== Pseudomonas aeruginosa PA14_33600 – Putative iron-regulated membrane protein ==

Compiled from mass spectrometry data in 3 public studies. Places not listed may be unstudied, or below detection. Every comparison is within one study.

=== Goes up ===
10 µM calprotectin vs untreated — Pseudomonas aeruginosa PA14 cells grown in metal-replete chemically defined medium — 1.8× (n=5)
nutrient-replete growth vs 48 h nitrogen starvation — Pseudomonas aeruginosa UCBPP-PA14 cells in MOPS minimal medium — 24× (n=4)

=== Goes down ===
6 h vs 1 h of growth — Pseudomonas aeruginosa PA14 liquid cultures — 2.1× (n=4)